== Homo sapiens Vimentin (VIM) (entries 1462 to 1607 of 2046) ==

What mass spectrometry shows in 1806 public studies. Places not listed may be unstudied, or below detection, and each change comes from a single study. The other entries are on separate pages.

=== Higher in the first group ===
• doxycycline-induced EWSR1-FLI1 knockdown vs untreated [human RD-ES Ewing sarcoma cells with doxycycline-inducible EWSR1-FLI1 shRNA]: 2.1-fold (n=3)
• day 8 vs day 0 of neuronal induction, 2D culture [human ReNcell neural stem cells differentiated into neurons]: 1.4-fold (n=2)
• day 18 vs day 0 of neuronal induction, 2D culture [human ReNcell neural stem cells differentiated into neurons]: 1.4-fold (n=2)
• 12 h after enzymatic dissociation vs undissociated monolayer [human induced pluripotent stem cell-derived retinal pigment epithelium monolayers]: 1.4-fold (n=3)
• 48 h after enzymatic dissociation vs undissociated monolayer [human induced pluripotent stem cell-derived retinal pigment epithelium monolayers]: 1.5-fold (n=3)
• doxycycline-induced EWSR1-FLI1 knockdown vs untreated [human RH-1 Ewing sarcoma cells with doxycycline-inducible EWSR1-FLI1 shRNA]: 1.8-fold (n=3)
• HFrEF with right ventricular dysfunction vs non-failing donor hearts [right ventricular myocardium of human hearts]: 2.2-fold (n=10)
• heterozygous USP7 knockout vs wild type, differentiated [human SH-SY5Y neuroblastoma cells]: 1.6-fold (n=3)
• after vs before 4 weeks of resistance training [pooled Type II muscle fibres from vastus lateralis of young men in the resistance training group]: 1.5-fold (n=9)
• doxycycline-induced EWSR1-FLI1 knockdown vs untreated [human SK-ES-1 Ewing sarcoma cells with doxycycline-inducible EWSR1-FLI1 shRNA]: 3.6-fold (n=3)
• primary ciliary dyskinesia vs cystic fibrosis before therapy [sputum of adults and adolescents]: 1.6-fold (n=29)
• 1 day vs 0 min of differentiation [human pluripotent stem cells differentiating into cerebral organoids]: 1.8-fold (n=4)
• 4 days vs 0 min of differentiation [human pluripotent stem cells differentiating into cerebral organoids]: 6.3-fold (n=4)
• 8 days vs 0 min of differentiation [human pluripotent stem cells differentiating into cerebral organoids]: 12-fold (n=4)
• FB23-2 (8 µM, 24 h) vs DMSO [patient-derived SU-DIPGXIII diffuse midline glioma cells]: 2.6-fold (n=3)
• MZ1-resistant vs parental [human SUM159 breast cancer cells]: 1.5-fold (n=4)
• oxaliplatin vs untreated, both with OGT knockdown [human SW620 colorectal cancer cells]: 1.7-fold (n=3)
• SW620 vs SW480 cells [human SW620 colorectal adenocarcinoma cells vs human SW480 colorectal adenocarcinoma cells]: 1.5-fold (n=3)
• GPX1 shRNA knockdown vs non-targeting control shRNA [human T-5H-FC#1 myxoid liposarcoma model cells transduced with lentiviral shRNA, grown as adherent monolayer cultures]: 1.9-fold (n=3)
• doxycycline-induced EWSR1-FLI1 knockdown vs untreated [human TC-32 Ewing sarcoma cells with doxycycline-inducible EWSR1-FLI1 shRNA]: 1.8-fold (n=3)
• semantic dementia vs non-demented controls [laser-microdissected grey matter of temporal cortex from human post-mortem brain]: 2.1-fold (n=22)
• early-onset Alzheimer's disease vs age-matched cognitively unimpaired younger controls [post-mortem middle temporal lobe grey matter from human donors]: 2.1-fold (n=11)
• late-onset Alzheimer's disease vs age-matched cognitively unimpaired older controls [post-mortem middle temporal lobe grey matter from human donors]: 1.9-fold (n=31)
• Sertoli cell only syndrome vs obstructive azoospermia with normal spermatogenesis [formalin-fixed paraffin-embedded testis biopsies from men with azoospermia]: 1.7-fold (n=9)
• LPS (100 ng/ml, 24 h) vs untreated [human THP-1 monocytic cells]: 1.8-fold (n=3)
• M1 polarisation (IFN-γ and LPS) vs unpolarised M0 [serum-free conditioned medium from PMA-differentiated human THP-1 macrophages]: 1.7-fold (n=3)
• PMA-differentiated M0 macrophages vs undifferentiated THP-1 monocytes [PMA-differentiated human THP-1 macrophages vs human THP-1 cells]: 7.3-fold (n=3)
• prostratin vs untreated [human U1 promonocytic cells latently infected with HIV-1]: 3.7-fold (n=3)
• DON plus prostratin vs untreated [human U1 promonocytic cells latently infected with HIV-1]: 1.7-fold (n=3)
• TNF plus Smac mimetic plus IDN-6556 (7 h) vs untreated [culture supernatant of human U937 cells]: 2.1-fold (n=4)
• prostratin vs untreated [human U937 promonocytic cells]: 1.5-fold (n=3)
• DON vs untreated [human U937 promonocytic cells]: 1.3-fold (n=3)
• DON plus prostratin vs untreated [human U937 promonocytic cells]: 1.7-fold (n=3)
• TBXT-inhibiting DARPin D4 vs control DARPin E3_5, both with non-targeting sgRNA [human UM-Chor1 chordoma cells expressing Cas9]: 2.2-fold (n=3)
• TBXT-inhibiting DARPin D4 vs control DARPin E3_5, both with IGFBP3 knockout [human UM-Chor1 chordoma cells expressing Cas9]: 1.7-fold (n=3)
• reconditioning with whole blood vs decellularized [tissue-engineered human veins]: 4.4-fold (n=15)
• MS chronic inactive lesion vs control white matter [laser-microdissected formalin-fixed post-mortem human brain tissue]: 17-fold (n=3)
• aging vs control [human WI-38 fibroblast cells]: 1.8-fold

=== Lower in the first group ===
• long-term zinc treatment vs untreated [human 22Rv1 prostate cancer cells]: 13-fold (n=3)
• gefitinib (48 h) vs untreated, both with control siRNA [human A431 epidermoid carcinoma cells]: 2.1-fold (n=3)
• TGS1 knockdown vs control shRNA [human acute myeloid leukaemia cells]: 4-fold (n=3)
• EBV infection (2 days) vs uninfected [primary B cells isolated from human peripheral blood and cultured]: 1.7-fold (n=3)
• EBV infection (4 days) vs uninfected [primary B cells isolated from human peripheral blood and cultured]: 2.9-fold (n=3)
• EBV infection (7 days) vs uninfected [primary B cells isolated from human peripheral blood and cultured]: 2-fold (n=3)
• EBV infection (14 days) vs uninfected [primary B cells isolated from human peripheral blood and cultured]: 2-fold (n=3)
• EBV infection (28 days) vs uninfected [primary B cells isolated from human peripheral blood and cultured]: 2-fold (n=3)
• triple-negative breast tumor vs matched adjacent non-tumor tissue [surgically resected breast tissue from patients with triple-negative breast cancer]: 1.9-fold (n=9)
• SARS-CoV-2 infection (24 h) vs mock [human Calu-3 cells]: 1.7-fold (n=3)
• complicated lesion vs atheromatous plaque [human carotid artery tissue]: 2.7-fold (n=5)
• 96 h after BCR stimulation vs before stimulation [primary chronic lymphocytic leukemia B cells from peripheral blood of patients, cultured ex vivo]: 1.6-fold (n=6)
• colon tumour vs non-tumour mucosa [extracellular vesicles isolated from the interstitium of human colon tissue]: 2.4-fold (n=10)
• colorectal cancer tumor vs adjacent normal tissue [colon tissue from colorectal cancer patients]: 1.6-fold (n=45)
• wild-type anastellin (30 µM, 24 h) vs untreated [conditioned basal media from primary human coronary artery smooth muscle cells]: 4-fold (n=3)
• neurons vs neural progenitor cells [cortical neurons differentiated from human induced pluripotent stem cells vs neural progenitor cells differentiated from human induced pluripotent stem cells]: 10-fold (n=6)
• 14 days of differentiation (PBS) vs undifferentiated [human neural stem cells differentiated in culture for 14 days vs human neural stem cells in culture]: 2.3-fold (n=3)
• neoplastic parenchyma vs histologically healthy acinar parenchyma [microdissected parenchymal regions of pancreas from pancreatic ductal adenocarcinoma patients]: 2.7-fold (n=9)
• invasive carcinoma vs FOXJ1-negative epithelium [laser-microdissected epithelial cells from human fallopian tube lesions and high-grade serous carcinoma]: 6.5-fold (n=6)
• hydrocortisone (2.75 µM, 48 h) vs vehicle [human H1944 lung adenocarcinoma cells grown after hormone deprivation]: 1.6-fold (n=3)
• BRG1 knockout after 8 months vs early time point [human HCT116 colorectal cancer cells]: 2.3-fold (n=2)
• miR-195-5p mimic vs negative control mimic [human HCT116 colorectal cancer cells]: 2-fold (n=3)
• miR-497-5p mimic vs negative control mimic [human HCT116 colorectal cancer cells]: 1.8-fold (n=3)
• Httex1 72Q vs Httex1 16Q [urea-soluble insoluble fraction of human HEK293 cells transfected with huntingtin exon 1 constructs]: 2.4-fold (n=3)
• POMGNT1 knockout vs wild type [human HEK293T cells]: 1.9-fold (n=5)
• day 11 vs day 7 of culture [human hematopoietic stem cells cultured ex vivo]: 2.3-fold (n=4)
• HNF4A DNA-binding domain deletion vs wild type, at day 9 [hepatic progenitor cells (day 9 of differentiation) derived from human embryonic stem cells]: 1.8-fold (n=4)
• serum-free substitute vs fetal bovine serum at seeding, 2 weeks culture [3D spheroids of primary human hepatocytes]: 4.1-fold (n=4)
• serum-free substitute vs fetal bovine serum at seeding, 3 weeks culture [3D spheroids of primary human hepatocytes]: 3.8-fold (n=4)
• diclofenac vs DMSO vehicle [human HepG2 hepatoma cells]: 2.7-fold (n=3)
• ATRA (10 µM, 72 h) vs no ATRA, wild type [human HL-60 cells]: 3.1-fold (n=2)
• CAVIN1 knockdown vs non-targeting control siRNA [human HT-29 colorectal adenocarcinoma cells]: 2.8-fold (n=6)
• 25 µM mitragynine (24 h) vs DMSO vehicle [human HT-29 colorectal adenocarcinoma cells]: quantified only in vehicle control (n=5)
• MERS-CoV infection (24 h) vs mock [human Huh7 hepatoma cells]: 1.5-fold (n=3)
• poliovirus (3 h) vs mock [polysomes isolated from human Huh7 cells]: 2-fold (n=3)
• poliovirus (4 h) vs mock [polysomes isolated from human Huh7 cells]: 2.2-fold (n=3)
• 5 uM alpha-amanitin (24 h) vs DMSO control [secretome (conditioned medium) of human Huh-7 cells]: 1.5-fold (n=2)
• day 1 vs day 0 of neuronal differentiation [H9 human embryonic stem cells differentiating into induced neurons by NGN2 induction]: 2.3-fold (n=2)
• day 2 vs day 0 of neuronal differentiation [H9 human embryonic stem cells differentiating into induced neurons by NGN2 induction]: 2.3-fold (n=2)
• ATG12 knockout vs wild type [day-12 induced neurons derived from human H9 embryonic stem cells]: 1.5-fold (n=4)
• ATG12 knockout vs wild type [human H9 embryonic stem cell-derived induced neurons at day 20 of differentiation]: 1.4-fold (n=4)
• day 7 of neuronal induction vs undifferentiated iPSCs [human iPSC-derived cells carrying doxycycline-inducible NGN2, cultured feeder-free]: 1.6-fold (n=3)
• iPSC 201B7 vs parental dermal fibroblasts [human induced pluripotent stem cells 201B7 vs human dermal fibroblasts HDF1388 in culture]: 20-fold (n=3)
• aneurysm tissue without thrombus vs control aorta [infrarenal abdominal aorta tissue from human adults]: 1.6-fold (n=5)
• day 17 of differentiation vs day 0 [human induced pluripotent stem cells differentiated into keratinocytes in culture]: 2.5-fold (n=5)
• HSV-1 (MOI 0.1, 5 days) vs mock infection [human iPSC-derived (KOLF2.1J) neurons differentiated for 21 days]: 1.6-fold (n=3)
• HSV-1 (MOI 1, 5 days) vs mock infection [human iPSC-derived (KOLF2.1J) neurons differentiated for 21 days]: 1.9-fold (n=3)
• ATP6V1E1 knockdown vs non-targeting control [lysosomes isolated by Lyso-IP from human K562 CRISPRi cells (total lysosomal extract)]: 12-fold (n=3)
• imatinib-resistant ImR vs parental K562, both drug-free [human K562 chronic myeloid leukemia cells and their imatinib-resistant derivative ImR]: 3.2-fold (n=4)
• imatinib vs untreated in K562 [human K562 chronic myeloid leukemia cells and their imatinib-resistant derivative ImR]: 1.4-fold (n=4)
• LIN28A overexpression vs empty vector [human K562 cells stably transduced with a lentiviral vector]: 1.3-fold (n=3)
• differentiation day 3 (72 h) vs proliferating myoblasts (day -1) [immortalized human KM155C25 skeletal muscle satellite cells]: 1.7-fold (n=3)
• differentiation day 4 (96 h) vs proliferating myoblasts (day -1) [immortalized human KM155C25 skeletal muscle satellite cells]: 2-fold (n=3)
• hepatocellular carcinoma vs intrahepatic cholangiocarcinoma on normal liver [fresh-frozen tumour tissue from patients with liver or bile duct cancers]: 4.8-fold (n=6)
• severe alcohol-related hepatitis vs alcohol-related cirrhosis [RIPA-insoluble protein fraction of human liver tissue]: 2.5-fold (n=11)
• lung adenocarcinoma vs matched adjacent normal lung [surgically resected lung tissue from lung adenocarcinoma patients]: 1.7-fold (n=22)
• large cell neuroendocrine carcinoma vs adenocarcinoma [early-stage non-small cell lung cancer tumours]: 1.3-fold (n=10)
• 25% cell-free amniotic fluid vs serum-free medium alone [human LX2 hepatic stellate cells]: 1.7-fold (n=3)
• TGFb vs serum-free medium alone [human LX2 hepatic stellate cells]: 1.8-fold (n=3)
• 100 nM crenolanib vs DMSO control [human MOLM-14 acute myeloid leukemia cells]: 1.5-fold (n=3)
• 100 nM crenolanib vs DMSO control [extracellular vesicles secreted by human MOLM-14 acute myeloid leukemia cells]: 1.7-fold (n=3)
• 10 nM crenolanib plus 50 nM HPI-1 vs DMSO control [extracellular vesicles secreted by human MOLM-14 acute myeloid leukemia cells]: 1.7-fold (n=3)
• interferon gamma (M1 polarisation) vs M-CSF-only control [surface proteins of human monocyte-derived macrophages differentiated in culture from CD14+ blood monocytes]: 2-fold (n=2)
• M2a (M-CSF, then IL-4 and IL-13) vs M1 (GM-CSF, then LPS and IFN-γ) [primary human monocyte-derived macrophages differentiated in vitro from blood CD14+ monocytes]: 2.3-fold (n=4)
• wheldone (1 µM, 24 h) vs DMSO [human OV231 ovarian cancer cells]: 1.7-fold (n=3)
• MEK inhibitor (72 h) vs DMSO [human high-grade serous ovarian cancer cells]: 1.6-fold (n=3)
• day 59 duct-like organoids vs day 13 pancreatic progenitors [pancreatic cells differentiated in vitro from human embryonic stem cell line HUES8]: 1.6-fold (n=3)
• long-term zinc treatment vs untreated [human PC-3 prostate cancer cells]: 8.3-fold (n=3)
• blood frozen at -80 °C for 21 days vs fresh, extruded vesicles [erythrocyte membrane vesicles extruded from ghosts of human donor erythrocytes]: 2.9-fold (n=3)
• day 18 vs day 0 of neuronal induction, 3D culture [human ReNcell neural stem cells differentiated into neurons]: 1.7-fold (n=2)
• 6 months after non-surgical periodontal treatment vs before treatment [saliva of adults with stage III grade C periodontitis]: 1.6-fold (n=10)
• differentiated vs undifferentiated, wild type [human SH-SY5Y neuroblastoma cells]: 2.8-fold (n=3)
• retinoic acid in 10% FBS for 6 days vs undifferentiated [human SH-SY5Y neuroblastoma cells]: 1.6-fold (n=3)
• retinoic acid in 3% FBS for 6 days vs undifferentiated [human SH-SY5Y neuroblastoma cells]: 4.2-fold (n=3)
• retinoic acid then retinoic acid plus TPA in 3% FBS for 6 days vs undifferentiated [human SH-SY5Y neuroblastoma cells]: 1.7-fold (n=3)
• 3% FBS vs 10% FBS, both with retinoic acid for 6 days [human SH-SY5Y neuroblastoma cells]: 2.6-fold (n=3)
• differentiation for 10 days vs undifferentiated, wild type [human SH-SY5Y neuroblastoma cells]: 2.2-fold (n=3)
• psoriatic lesional skin vs healthy skin [skin biopsies of human volunteers and psoriasis patients]: 2-fold (n=5)
• lesional vs normally looking skin of psoriasis patients [skin biopsies of human volunteers and psoriasis patients]: 1.7-fold (n=5)
• leiomyosarcoma vs undifferentiated pleomorphic sarcoma [formalin-fixed paraffin-embedded soft tissue sarcoma tumours from patients]: 2.5-fold (n=10)
• periprosthetic joint infection vs non-infectious arthroplasty failure [sonicate fluid from arthroplasty components removed at revision surgery from people]: 4.3-fold (n=24)
• Sjögren's syndrome dry eye vs healthy subjects [tear fluid collected on Schirmer strips from human adults]: 5.7-fold (n=6)
• MVA infection (12 h) vs mock-infected (12 h) [PMA-differentiated human THP-1 macrophages]: 1.4-fold (n=2)
• MVA infection with cytosine arabinoside (12 h) vs mock-infected (12 h) [PMA-differentiated human THP-1 macrophages]: 1.4-fold (n=2)
• 2% DMSO vs N2B27 medium without DMSO [human naive pluripotent stem cells differentiated in 2D culture toward trophectoderm]: 2.4-fold

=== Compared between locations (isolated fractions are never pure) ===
• embryonal carcinoma cells vs foreskin fibroblasts [Homo sapiens]: 5.6-fold lower (n=3)
• interfascicular matrix vs fascicles, old Achilles tendon [Homo sapiens Achilles tendon]: 5.3-fold higher (n=4)
• adipocyte-fraction EVs vs stromal vascular fraction EVs [Homo sapiens extracellular vesicles]: 5.6-fold lower (n=11)
• primary adipocytes vs stromal vascular fraction [Homo sapiens]: 2.3-fold higher (n=7)
• interfascicular matrix vs fascicles, old anterior tibialis tendon [Homo sapiens anterior tibialis tendon]: 11-fold higher (n=5)
• anion exchange late peak vs protein extract [guanidine-HCl extracts of thoracic aortic aneurysm tissue from patients]: 2.6-fold higher (n=3)
• anion exchange early peak vs protein extract [guanidine-HCl extracts of thoracic aortic aneurysm tissue from patients]: 3.3-fold higher (n=3)
• heparin cation exchange peak vs protein extract [guanidine-HCl extracts of thoracic aortic aneurysm tissue from patients]: 16-fold lower (n=4)
• immune-enriched vs tumor-enriched cellular neighborhood [archival FFPE triple-negative breast cancer tissue, laser-microdissected cellular neighborhoods]: 7.3-fold higher (n=4)
• CAF secretome vs colorectal cancer cell secretome [Homo sapiens culture medium]: 3.2-fold higher (n=9)
• P1 subpopulation vs unfractionated bulk sEVs [Homo sapiens cardiac progenitor cells extracellular vesicles]: 2.4-fold lower (n=4)
• P1 vs P2 subpopulation [small extracellular vesicles from human cardiac progenitor cell cultures, SEC-separated]: 1.8-fold lower (n=4)
• CD8+ T cells vs B cells [Homo sapiens]: 3.2-fold higher (n=4)
• artery vs adjacent parenchyma, non-demented control [Homo sapiens]: 9.8-fold higher (n=4)
• isolated cerebral vessels vs bulk cortical tissue [cortical brain tissue of healthy adult humans]: 26-fold higher (n=4)
• extracellular vesicles vs input CSF [Homo sapiens cerebrospinal fluid]: 6.7-fold higher (n=2, technical repeats)
• cortical plate vs ventricular zone [microdissected layers of human developing neocortex]: 6.8-fold lower (n=4, technical repeats)
• nucleus vs cytoplasm in mock-infected cells [Homo sapiens cultured cells]: 79-fold higher (n=4)
• cultured fibroblasts vs cultured keratinocytes [Homo sapiens]: 9.2-fold higher (n=5)
• dorsal subventricular zone vs cerebral cortex [formalin-fixed paraffin-embedded mid-gestation human fetal brain tissue (14-16 gestational weeks)]: 3.2-fold higher (n=6)
• embryonic stem cells vs foreskin fibroblasts [Homo sapiens]: 230-fold lower (n=3)
• epithelium overlying fibroblastic foci vs IPF alveoli [laser-capture microdissected formalin-fixed lung tissue from humans]: 1.5-fold lower (n=11)
• fibroblasts vs embryonic stem cells [Homo sapiens]: 10-fold higher (n=3)